# LIM-domain protein (Os03g0266100), Oryza sativa

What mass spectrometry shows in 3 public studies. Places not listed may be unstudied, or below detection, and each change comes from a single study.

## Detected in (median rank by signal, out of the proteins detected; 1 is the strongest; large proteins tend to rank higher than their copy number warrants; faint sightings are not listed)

- leaf [rank 2500 of 7700 (2 studies, 2200 to 2700)]
- seedling [rank 1900 of 4200 (1 study)]

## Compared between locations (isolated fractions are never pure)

- Oryza sativa; seed vs leaf: 5.1-fold lower (n=3)